Oryza sativa Os01g0607900 (Os01g0607900 protein) [Q5ZBN0]

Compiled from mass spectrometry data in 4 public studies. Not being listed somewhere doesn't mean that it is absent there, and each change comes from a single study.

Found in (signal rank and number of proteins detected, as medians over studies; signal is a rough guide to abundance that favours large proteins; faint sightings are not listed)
  shoot; #760 of 4300 (1 study)
  shoot (Oryza sativa with Rhizoctonia solani); #790 of 4300 (1 study)
  leaf; #1700 of 8200 (2 studies, 1200 to 2100)
  seedling; #1600 of 4200 (1 study)

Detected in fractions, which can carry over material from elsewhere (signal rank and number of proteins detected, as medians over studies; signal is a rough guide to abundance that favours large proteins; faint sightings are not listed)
  shoot, extracellular vesicles; #68 of 3900 (1 study)
  shoot, extracellular vesicles (Oryza sativa with Rhizoctonia solani); #83 of 3300 (1 study)